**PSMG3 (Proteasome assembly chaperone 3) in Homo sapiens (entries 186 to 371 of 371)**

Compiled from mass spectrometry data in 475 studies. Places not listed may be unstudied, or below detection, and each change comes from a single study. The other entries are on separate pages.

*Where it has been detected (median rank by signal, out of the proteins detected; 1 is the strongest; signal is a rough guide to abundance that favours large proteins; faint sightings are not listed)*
• A549-ACE2 cells [#3300 of 5400 (2 studies, 2700 to 3900)]
• PNT1A cells [#3300 of 5300 (1 study)]
• HEK293A cells [#3000 of 4400 (1 study)]
• IGROV1 cells [#3300 of 5200 (1 study)]
• PSN1 cells [#4300 of 8900 (1 study)]
• HUVEC [#4200 of 8500 (3 studies, 4000 to 4300)]
• choroid plexus organoids [#3700 of 6300 (1 study)]
• aortic endothelial cells [#4300 of 8600 (1 study)]
• cardiac endothelial cells [#4200 of 8400 (1 study)]
• HPAC cells [#3600 of 6100 (1 study)]
• TT cells [#4200 of 8100 (1 study)]
• NCI-H292 cells [#3600 of 6000 (1 study)]
• UM-UC-3 cells [#3400 of 5200 (1 study)]
• MDA-MB-231-LM2 cells [#3500 of 5600 (1 study)]
• THP-1 macrophages [#3500 of 5500 (2 studies, 3200 to 3900)]
• HFF-1 cells (Homo sapiens with Human betaherpesvirus 5) [#3400 of 5100 (1 study)]
• BJ-5ta cells [#3800 of 6400 (1 study)]
• memory T cells [#3500 of 5500 (1 study)]
• skin [#3400 of 5200 (1 study)]
• lymphoma cell lines [#4600 of 9100 (1 study)]
• cancer cell lines [#4000 of 6900 (2 studies, 3700 to 4300)]
• LS1034 cells [#4200 of 7900 (1 study)]
• JHOC-5 cells [#4000 of 6900 (2 studies, 3500 to 4400)]
• CD4+ CAR-T cells [#3400 of 5100 (1 study)]
• BT-474 cells [#3700 of 5800 (4 studies, 2900 to 4100)]
• cultured cancer cells [#4400 of 8300 (1 study)]
• AML cells [#3900 of 6600 (1 study)]
• liver [#3900 of 6500 (4 studies, 3200 to 4100)]
• HFF-1 cells [#3500 of 5400 (3 studies, 2500 to 3700)]
• organotypic epidermis [#3900 of 6700 (1 study)]
• jejunal mucosa [#3900 of 6400 (1 study)]
• LGG275 astrocytoma cells [#3500 of 5300 (1 study)]
• JeKo-1 cells [#3600 of 5500 (1 study)]
• lung adenocarcinoma cells [#4100 of 7100 (2 studies, 2800 to 5400)]
• iPSC-derived endothelial cells [#4000 of 6700 (1 study)]
• cervical squamous cell carcinoma cells [#3900 of 6300 (1 study)]
• dermal microvascular endothelial cells [#4000 of 6700 (2 studies, 3600 to 4500)]
• dermal fibroblasts [#3900 of 6200 (4 studies, 3200 to 4200)]
• SCaBER cells [#3600 of 5400 (1 study)]
• GAMG cells [#4100 of 7000 (2 studies, 3900 to 4300)]
• EGI-1 cells [#3800 of 5800 (1 study)]
• WM239A cells [#4200 of 7200 (1 study)]
• liver metastasis [#4200 of 7000 (1 study)]
• HaCaT cells [#4300 of 7500 (4 studies, 2700 to 5100)]
• microglia [#4200 of 7200 (1 study)]
• peripheral blood leukemia cells [#3800 of 5800 (1 study)]
• luminal progenitor cells [#3800 of 5800 (1 study)]
• iPSC-derived cardiac cells [#4100 of 6800 (1 study)]
• brain endothelial cells [#4600 of 8500 (1 study)]
• U937 cells [#4000 of 6400 (1 study)]
• CD34+ hematopoietic stem/progenitor cells [#4200 of 7000 (1 study)]
• glioblastoma cells [#4300 of 7200 (3 studies, 3800 to 5000)]
• U1 cells (Homo sapiens with Human immunodeficiency virus 1) [#4000 of 6400 (1 study)]
• cardiac organoids [#4100 of 6600 (1 study)]
• SW620 cells [#4100 of 6800 (3 studies, 2000 to 4300)]
• iPSC-derived astrocytes [#4200 of 6900 (2 studies, 3700 to 4700)]
• A549-ACE2 cells (Homo sapiens with Severe acute respiratory syndrome-related coronavirus) [#3800 of 5700 (1 study)]
• naive T cells [#3700 of 5400 (1 study)]
• TEX cells [#4200 of 6800 (1 study)]
• SK-N-BE(2) cells (Homo sapiens with Human alphaherpesvirus 3) [#3800 of 5600 (1 study)]
• A375 cells [#3900 of 6000 (9 studies, middle half 2700 to 4200)]
• gastric cancer cell lines [#4400 of 7500 (1 study)]
• HFFF-TERT fibroblasts [#4200 of 6900 (2 studies, 3300 to 5100)]
• monocyte-derived macrophages [#3900 of 5800 (2 studies, 3900 to 4000)]
• liver endothelial cells [#4700 of 8400 (1 study)]
• SH-SY5Y cells [#4500 of 7500 (9 studies, middle half 4100 to 4800)]
• SNU-C5 cells [#4600 of 8000 (1 study)]
• iPSC-derived astrocytes (Homo sapiens with JC polyomavirus) [#4500 of 7600 (1 study)]
• intestinal organoid monolayers (Homo sapiens with microbial community) [#4100 of 6300 (1 study)]
• MEL202 R625G-DEG cells [#4600 of 7900 (1 study)]
• HFFF-TERT fibroblasts (Homo sapiens with Vaccinia virus) [#4400 of 6900 (2 studies, 3500 to 5200)]
• head and neck squamous cell carcinoma tumor [#5000 of 9200 (1 study)]
• SNU-C5 cells (Homo sapiens with Escherichia coli) [#5000 of 9100 (1 study)]
• synovial membrane [#4400 of 7000 (1 study)]
• mesenchymal stem cells [#4600 of 7500 (1 study)]
• iPSC-derived neurons [#4600 of 7400 (4 studies, 1500 to 4900)]
• JJN-3 cells [#4900 of 8400 (1 study)]
• endothelial colony forming cells [#4900 of 8300 (1 study)]
• THP-1 cells [#4300 of 6300 (4 studies, 1100 to 4400)]
• blood outgrowth endothelial cells [#5000 of 8300 (1 study)]
• Calu-3 cells (Homo sapiens with Severe acute respiratory syndrome coronavirus 2) [#4700 of 7500 (2 studies, 4700 to 4800)]
• lung endothelial cells [#5000 of 8500 (1 study)]
• Caco-2 cells [#4500 of 6800 (3 studies, 2700 to 4600)]
• SKOV3-IP1 cells [#4400 of 6300 (1 study)]
• enteroids [#4400 of 6300 (1 study)]
• Huh7 cells (Homo sapiens with SARS coronavirus) [#4400 of 6500 (1 study)]
• NCI-H929 cells [#5100 of 8500 (1 study)]
• U251 cells [#4500 of 6500 (2 studies, 3600 to 5400)]
• SW1990 cells [#4700 of 7000 (1 study)]
• H441 cells [#4900 of 7700 (2 studies, 4600 to 5300)]
• Caco-2 cells (Homo sapiens with Severe acute respiratory syndrome coronavirus 2) [#4800 of 7400 (1 study)]
• HaCaT cells (Homo sapiens with Human alphaherpesvirus 1) [#4600 of 6600 (1 study)]
• kidney endothelial cells [#5200 of 8500 (1 study)]
• Huh7 cells [#5100 of 8200 (5 studies, 4300 to 6100)]
• kidney tubulointerstitium [#4700 of 6800 (1 study)]
• NCI-H1568 cells [#4800 of 7200 (1 study)]
• IMR-90 cells [#4900 of 7500 (1 study)]
• ovarian tumor [#4900 of 7300 (3 studies, 4300 to 5100)]
• NALM-6 cells [#5300 of 8100 (1 study)]
• Huh7 cells (Homo sapiens with Severe acute respiratory syndrome coronavirus 2) [#5100 of 7600 (1 study)]
• hESC-derived organoids [#5000 of 7200 (1 study)]
• iPSC-derived cardiomyocytes [#5500 of 8600 (2 studies, 4000 to 7000)]
• SU.86.86 cells [#5300 of 7900 (1 study)]
• medulloblastoma [#5300 of 7700 (2 studies, 5000 to 5700)]
• iPSC-derived macrophages [#6200 of 9100 (1 study)]

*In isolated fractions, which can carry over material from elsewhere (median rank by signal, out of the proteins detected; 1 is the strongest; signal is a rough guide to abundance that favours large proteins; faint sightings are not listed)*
• SW480 cells, culture medium [#470 of 5100 (1 study)]
• HEK293F cells, cytosol [#560 of 2900 (1 study)]
• HEK293F cells, cytoplasm [#1200 of 5700 (1 study)]
• LS1034 cells, culture medium [#1300 of 5700 (1 study)]
• MDA-MB-231 cells, cytosol [#1200 of 4200 (1 study)]

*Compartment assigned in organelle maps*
• cytosol [U2OS cells, SGBS adipocytes, SGBS preadipocytes, iNeurons, CFBE41o- cells]
• cytosol, including cytoskeleton [MCF7 cells, NCI-H322 cells]

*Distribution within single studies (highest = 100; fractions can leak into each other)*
• MDA-MB-157 cells 100, T47D cells 85, HCC38 cells 72, CAL-51 cells 64, down to HCC1143 cells 35
• MDA-MB-468 cells 100, BT-549 cells 77, MDA-MB-231 cells 68, HCC2157 cells 60, down to MDA-MB-453 cells 38
• G-361 cells 100, SK-MEL-3 cells 86, SH-4 cells 82, A375 cells 77, down to SK-MEL-1 cells 48
• PEER cells 100, A3 cells 97, ALL-SIL cells 88, KARPAS-45 cells 84, down to Kasumi-2 cells 36
• COR-L24 cells 100, KYSE-270 cells 72, TT cells 35, SU.86.86 cells 14
• PLC/PRF/5 cells 100, HLF cells 95, PH5CH hepatocytes 88, HLE cells 84, down to Huh7 cells 22
• MIA PaCa-2 cells 100, Panc 10.05 cells 50, PANC-1 cells 46, AsPC-1 cells 39, down to SW1990 cells 13
• PLC/PRF/5 cells 100, HLF cells 94, PH5CH cells 87, HLE cells 84, down to Huh7 cells 22
• fractions of neural stem cells: cytosol 100, whole 84, nucleus 29
• K562 cells 100, NOMO-1 cells 54, MOLM-16 cells 47

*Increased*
• 22Rv1 prostate cancer cells vs benign RWPE-1 cells, both in MEM — human 22Rv1 prostate cancer cells vs human RWPE-1 benign prostate epithelial cells — 2.5x (n=3)
• triple-negative breast tumor vs matched adjacent non-tumor tissue — surgically resected breast tissue from patients with triple-negative breast cancer — 1.6x (n=9)
• SARS-CoV-2 infection (24 h) vs mock — human Calu-3 cells — 1.4x (n=3)
• alpha variant SARS-CoV-2 (7 days) vs not infected — human Calu-3 lung adenocarcinoma cells — 1.4x (n=3)
• cortical organoids (IDMA medium) vs undifferentiated iPSCs — 10-week cortical organoids differentiated from human induced pluripotent stem cells vs human induced pluripotent stem cells (UCLiOO017-A-1 line) — quantified only in IDMA organoid (n=3)
• cysteine-free medium vs complete medium (24 h) — human HEK293T cells — 1.6x (n=4)
• HNF4A DNA-binding domain deletion vs wild type, at day 9 — hepatic progenitor cells (day 9 of differentiation) derived from human embryonic stem cells — 1.8x (n=4)
• HNF4A DNA-binding domain deletion vs wild type, at day 16 — immature hepatocytes (day 16 of differentiation) derived from human embryonic stem cells — 2x (n=4)
• hydrogen peroxide (2 h, lysed 24 h later) vs untreated — proliferative early-passage human IMR90 lung fibroblasts — 1.5x (n=3)
• Ngn2-induced neurons (18 days) vs hiPSCs — human hiPSC-derived Ngn2-induced neurons vs human hiPSCs — 3.5x (n=2)
• iPSC 201B7 vs parental dermal fibroblasts — human induced pluripotent stem cells 201B7 vs human dermal fibroblasts HDF1388 in culture — 1.5x (n=3)
• LNCaP prostate cancer cells vs benign RWPE-1 cells, both in MEM — human LNCaP prostate cancer cells vs human RWPE-1 benign prostate epithelial cells — 1.7x (n=3)
• long-term estrogen-deprived (LTED) vs parental, both serum-starved and unstimulated — human MCF7 breast cancer cells — 1.9x (n=3)
• radioresistant OE33R vs parental radiosensitive OE33P — human OE33 oesophageal adenocarcinoma cells — 1.8x (n=4)
• Semliki Forest virus infection vs mock — human THP-1 cells — quantified only in SFV infected (n=4)

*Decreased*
• bone marrow (immature) reticulocytes vs circulating reticulocytes — human bone marrow reticulocytes vs human circulating reticulocytes isolated from peripheral blood — quantified only in circulating reticulocytes (n=4)
• HSV-1 infection 72 h vs 0 h — human gingival fibroblasts cultured in vitro — 1.6x (n=3)
• 5 µM FRB44 vs untreated — patient-derived GNS166 glioma stem cells cultured as adherent neural stem cell cultures — 1.9x (n=4)
• chronic heat stress 39 °C for 4 days vs 37 °C, wild type — human HEK293T cells — 1.6x (n=3)
• chronic heat stress 39 °C for 4 days vs 37 °C, Hsp90α knockout — human HEK293T cells — 1.6x (n=3)
• MG132 (from 2 h after infection) vs no MG132, in vaccinia virus infection at 12 h — human HFFF-TERT fibroblasts — 1.4x (n=3)
• day 7 vs day 0 of differentiation — human imBMEP-A immortalized bone marrow erythroid progenitor cells — 3x (n=8)
• day 1 vs day 0 of neuronal differentiation — H9 human embryonic stem cells differentiating into induced neurons by NGN2 induction — 1.4x (n=2)
• day 2 vs day 0 of neuronal differentiation — H9 human embryonic stem cells differentiating into induced neurons by NGN2 induction — 1.6x (n=2)
• day 4 vs day 0 of neuronal differentiation — H9 human embryonic stem cells differentiating into induced neurons by NGN2 induction — 1.8x (n=2)
• day 6 vs day 0 of neuronal differentiation — H9 human embryonic stem cells differentiating into induced neurons by NGN2 induction — 2.2x (n=2); this study has 3 more such comparisons
• 9 days of differentiation vs undifferentiated iPSCs — human iPSC-derived NGN2-induced glial-free excitatory neurons (igNeurons) differentiated from iPSCs — 2.4x (n=3)
• day 40 neurons vs undifferentiated iPSCs — human iPSC-derived NGN2-induced glial-free excitatory neurons (igNeurons) differentiated from iPSCs — 2.6x (n=3)
• day 14 of neuronal induction vs undifferentiated iPSCs — human iPSC-derived cells carrying doxycycline-inducible NGN2, cultured feeder-free — 1.7x (n=3)
• day 60 vs day 5 of maturation, cTnC D65A mutant — human iPSC-derived cardiomyocytes — 3.9x (n=3)
• day 7 of neuronal differentiation vs undifferentiated iPSCs — human KOLF2.1J iPSCs differentiated into neurons in culture — 1.8x (n=5)
• day 10 of neuronal differentiation vs undifferentiated iPSCs — human KOLF2.1J iPSCs differentiated into neurons in culture — 1.6x (n=5)
• day 14 of neuronal differentiation vs undifferentiated iPSCs — human KOLF2.1J iPSCs differentiated into neurons in culture — 1.8x (n=5)
• day 21 of neuronal differentiation vs undifferentiated iPSCs — human KOLF2.1J iPSCs differentiated into neurons in culture — 1.7x (n=5)
• day 28 of neuronal differentiation vs undifferentiated iPSCs — human KOLF2.1J iPSCs differentiated into neurons in culture — 2.4x (n=5)
• day 1 vs day 0 of doxycycline-induced NGN3 differentiation — human NGN3-inducible iPSC-derived neurons (NGN3m line) differentiated in culture — 1.6x (n=3)
• day 3 vs day 0 of doxycycline-induced NGN3 differentiation — human NGN3-inducible iPSC-derived neurons (NGN3m line) differentiated in culture — 2x (n=3)
• day 5 vs day 0 of doxycycline-induced NGN3 differentiation — human NGN3-inducible iPSC-derived neurons (NGN3m line) differentiated in culture — 3.1x (n=3)
• day 5 vs day 3 of doxycycline-induced NGN3 differentiation — human NGN3-inducible iPSC-derived neurons (NGN3m line) differentiated in culture — 1.6x (n=3)
• apical-out suspension culture vs Matrigel culture, both in differentiation medium for 6 days — human jejunal enteroids derived from adult stem cells — 3.7x (n=4)
• activation for 18 h vs unstimulated — human Jurkat T cells — 1.6x (n=3)
• day 15 of differentiation vs day 0, wild type — human LUHMES cells differentiated towards neurons in culture — 1.8x (n=3)
• day 8 vs day 0 of neuronal induction, 2D culture — human ReNcell neural stem cells differentiated into neurons — 1.8x (n=2)
• day 18 vs day 0 of neuronal induction, 2D culture — human ReNcell neural stem cells differentiated into neurons — 1.9x (n=2)
• day 8 vs day 0 of neuronal induction, 3D culture — human ReNcell neural stem cells differentiated into neurons — 2.1x (n=2)
• day 18 vs day 0 of neuronal induction, 3D culture — human ReNcell neural stem cells differentiated into neurons — 2.9x (n=2)
• differentiated vs undifferentiated, wild type — human SH-SY5Y neuroblastoma cells — 1.6x (n=3)
• temozolomide for 6 days vs untreated — human U251 glioblastoma cells under continuous temozolomide treatment — 3x (n=5)
• temozolomide for 10 days vs untreated — human U251 glioblastoma cells under continuous temozolomide treatment — 2.3x (n=5)

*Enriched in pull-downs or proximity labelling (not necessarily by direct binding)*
• PSMA4-miniTurbo pull-down vs miniTurbo-only control pull-down, both untreated — streptavidin pull-downs of biotinylated proteins from human HEK293 (Flp-In T-REx) cells expressing PSMA4-miniTurbo vs streptavidin pull-downs of biotinylated proteins from human HEK293 (Flp-In T-REx) cells expressing miniTurbo alone — 35x (n=4)
• PSMA4-BirA* pull-down vs BirA* alone — streptavidin pull-downs from human HEK293T (Flp-In T-REx 293) cells with tetracycline-induced expression of the biotin ligase BirA*, grown with biotin — 7x (n=4)

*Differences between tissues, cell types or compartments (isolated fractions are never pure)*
• late vs early endosomes, infected without amphotericin B — Homo sapiens A549 cells — 1.6x higher (n=3)
• blood outgrowth endothelial cells vs umbilical vein endothelial cells, both untreated — Homo sapiens — 1.6x lower (n=3)
• nucleus vs cytosol, resting cells — Homo sapiens CD4+ T cells — 4.4x lower (n=3)
• membrane/organelle fraction vs cytosol, resting cells — Homo sapiens CD4+ T cells — 3.2x lower (n=3)
• nuclear fraction vs cytoplasmic fraction — Homo sapiens HEK293F cells — 4.9x lower (n=4)
• microsomes vs cell lysate — human HEK293T cells expressing cleavable epitope-tagged REEP5 — 1.3x lower (n=3)
• HepG2 cells vs PH5CH hepatocytes — Homo sapiens — 1.5x lower (n=3)
• Huh-7 Lunet hepatoma cells vs HEK293 cells — Homo sapiens — 2.1x lower (n=4)
• HUVECs vs iPSCs — Homo sapiens — 1.9x lower (n=3)
• KURAMOCHI vs OVSAHO cells — Homo sapiens — 2.3x lower (n=6)
• nucleus vs whole cell input — human neural stem cells — 2.6x lower (n=4)
• nucleus vs cytosol — human neural stem cells — 3.3x lower (n=4)

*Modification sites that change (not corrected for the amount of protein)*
• K110 ubiquitination (GlyGly-Lys) (Q9BT73): SARS-CoV-2 infection (24 h) vs mock — human A549-ACE2 cells — 1.7x lower (n=4)